**Bacillus subtilis Transcriptional repressor SdpR (sdpR) [O32242]**

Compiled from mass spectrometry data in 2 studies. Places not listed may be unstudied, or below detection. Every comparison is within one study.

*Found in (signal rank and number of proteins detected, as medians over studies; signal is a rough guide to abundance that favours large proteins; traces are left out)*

• spores — #580 of 1300 (1 study)

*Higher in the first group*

• 20 h vs 8 h of biofilm growth [pellicle biofilm of Bacillus subtilis NCIB 3610]: 62-fold (n=3)
• 32 h vs 8 h of biofilm growth [pellicle biofilm of Bacillus subtilis NCIB 3610]: 74-fold (n=3)